## Dos2p (DOS2) in Candida albicans [Q5AKU7]

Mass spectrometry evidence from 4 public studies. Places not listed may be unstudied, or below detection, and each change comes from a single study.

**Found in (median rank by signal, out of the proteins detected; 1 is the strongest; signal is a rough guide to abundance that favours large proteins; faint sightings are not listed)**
cultured cells [rank 1500 of 3600 (3 studies, 1200 to 1900)]
bone marrow-derived macrophages (Mus musculus with Candida albicans) [rank 5800 of 9300 (1 study)]

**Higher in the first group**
YNB-NAG vs YNB minimal medium [Candida albicans SC5314 cells]: 2x (n=4)